NFS1 (Cysteine desulfurase, mitochondrial) in Candida albicans

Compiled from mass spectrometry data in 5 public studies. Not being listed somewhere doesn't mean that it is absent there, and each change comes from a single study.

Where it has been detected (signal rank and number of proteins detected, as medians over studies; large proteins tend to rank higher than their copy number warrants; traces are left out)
cultured cells | #680 of 3600 (3 studies, 470 to 1200)
bone marrow-derived macrophages (Mus musculus with Candida albicans) | #2800 of 9300 (1 study)

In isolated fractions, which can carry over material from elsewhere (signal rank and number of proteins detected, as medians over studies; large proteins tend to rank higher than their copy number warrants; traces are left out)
cultured cells, mitochondria | #210 of 2000 (1 study)